== Rattus norvegicus Keap1 – Kelch-like ECH-associated protein 1 ==

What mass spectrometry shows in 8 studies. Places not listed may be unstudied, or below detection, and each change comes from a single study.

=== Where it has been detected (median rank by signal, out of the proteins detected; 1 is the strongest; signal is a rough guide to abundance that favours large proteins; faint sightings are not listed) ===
• R28 cells — #1400 of 4200 (1 study)
• INS-1E cells — #2400 of 10000 (1 study)
• oligodendrocyte precursor cells — #1900 of 3400 (1 study)
• INS-1 832/13 cells — #1900 of 3200 (1 study)
• primitive heart tube — #3000 of 7100 (1 study)
• cultured neuronal cells — #3800 of 6300 (1 study)
• heart primordium — #4000 of 7200 (1 study)
• frontal cortex — #4400 of 6700 (1 study)

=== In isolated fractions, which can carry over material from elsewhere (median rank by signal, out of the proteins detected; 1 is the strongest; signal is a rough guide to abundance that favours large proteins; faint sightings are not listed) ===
• INS-1E cells, nucleus — #1600 of 9300 (1 study)
• INS-1E cells, cytoplasm — #1700 of 6800 (1 study)
• INS-1E cells, membranes — #2600 of 9300 (1 study)

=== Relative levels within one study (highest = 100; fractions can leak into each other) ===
• fractions of INS-1E cells: nucleus 100, cytoplasm 68, whole 46, membranes 36

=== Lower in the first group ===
• rat INS-1E insulinoma cells | thapsigargin 200 nM (24 h) vs untreated | 1.5-fold (n=2)

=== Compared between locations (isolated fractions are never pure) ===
• Rattus norvegicus INS-1E cells | nucleus vs total lysate | 2.1-fold higher (n=3)